## clpP2 ATP-dependent Clp protease proteolytic subunit 2, Mycobacterium tuberculosis

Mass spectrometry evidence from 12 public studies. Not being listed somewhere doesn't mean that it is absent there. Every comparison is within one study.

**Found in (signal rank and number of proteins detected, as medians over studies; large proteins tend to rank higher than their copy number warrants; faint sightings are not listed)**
• cultured cells; #120 of 2000 (11 studies, middle half 67 to 220)

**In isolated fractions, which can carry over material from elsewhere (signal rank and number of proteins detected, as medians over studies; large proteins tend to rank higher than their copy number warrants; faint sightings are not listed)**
• cultured cells, culture medium; #140 of 760 (2 studies, 68 to 220)

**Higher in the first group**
• culture filtrate of Mycobacterium tuberculosis clinical isolate S169 cultures; acid stress pH 4.5 vs pH 6.5: 3.3× (n=3)

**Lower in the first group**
• cell lysate of Mycobacterium tuberculosis clinical isolate S169 cultures; acid stress pH 4.5 vs pH 6.5: 1.8× (n=3)